**Elongation factor Ts mitochondrial (EFTS) in Triticum aestivum**

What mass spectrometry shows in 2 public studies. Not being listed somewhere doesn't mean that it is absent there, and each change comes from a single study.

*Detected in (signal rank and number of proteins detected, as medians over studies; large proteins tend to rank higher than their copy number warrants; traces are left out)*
root | rank 1100 of 6100 (1 study)
leaf | rank 2500 of 4100 (1 study)

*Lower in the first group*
drought (20% PEG-6000, 8 days) vs control, in leaves of hydroponically grown wheat seedlings (cultivar Leningradskaya 6): 1.4-fold (n=3)